**DLD Dihydrolipoyl dehydrogenase, Chlorocebus sabaeus**

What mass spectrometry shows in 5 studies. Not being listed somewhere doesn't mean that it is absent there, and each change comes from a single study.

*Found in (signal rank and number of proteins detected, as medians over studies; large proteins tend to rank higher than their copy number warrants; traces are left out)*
- Vero E6 cells (Chlorocebus sabaeus with Severe acute respiratory syndrome coronavirus 2)  #690 of 4300 (4 studies, 380 to 2100)
- COS-7 cells  #950 of 7900 (1 study)
- Vero E6 cells  #1100 of 5100 (2 studies, 500 to 1700)